WIN2, Probable protein phosphatase 2C 59 in Arabidopsis thaliana

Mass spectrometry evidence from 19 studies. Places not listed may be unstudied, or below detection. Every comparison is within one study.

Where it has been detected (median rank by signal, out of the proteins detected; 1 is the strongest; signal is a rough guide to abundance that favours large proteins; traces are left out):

- seed  rank 1800 of 7800 (1 study)
- root  rank 2500 of 7100 (4 studies, 1600 to 4500)
- leaf  rank 2200 of 3700 (3 studies, 1400 to 2400)
- seedling  rank 3000 of 5800 (7 studies, 1800 to 4000)
- whole plant  rank 3600 of 7700 (2 studies, 3400 to 3700)

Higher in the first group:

- Cvi-0 vs Col-0, imbibed seeds, polysomal fraction — seeds of Arabidopsis thaliana accession Cvi-0 vs seeds of Arabidopsis thaliana accession Col-0 — 2.2x (n=3)
- 150 mM NaCl for 2 days vs untreated, in Col-0 — seedlings of Arabidopsis thaliana Col-0 — 2.3x (n=3)
- nitrogen starvation vs control with nitrogen — Arabidopsis thaliana Col-0 plants — 1.6x (n=4)
- nitrogen starvation vs control with nitrogen, in atg7 knockout — Arabidopsis thaliana plants — 1.9x (n=4)

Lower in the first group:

- 24 h white light vs 0 h (etiolated) — whole seedlings of Arabidopsis thaliana Col-0 grown 3 days in the dark — 1.8x (n=3)
- 48 h white light vs 0 h (etiolated) — whole seedlings of Arabidopsis thaliana Col-0 grown 3 days in the dark — 2.3x (n=3)
- 72 h white light vs 0 h (etiolated) — whole seedlings of Arabidopsis thaliana Col-0 grown 3 days in the dark — 1.9x (n=3)
- 96 h white light vs 0 h (etiolated) — whole seedlings of Arabidopsis thaliana Col-0 grown 3 days in the dark — 2.3x (n=3)

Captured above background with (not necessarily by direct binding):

- TurboID-YFP-LTI6b pull-down vs untagged rhm1-1 background — streptavidin pull-downs from biotin-treated rhm1-1 mutant seedlings expressing TurboID-YFP-LTI6b vs streptavidin pull-downs from biotin-treated rhm1-1 mutant seedlings without TurboID construct — quantified only in LTI6b in rhm1-1 (n=3)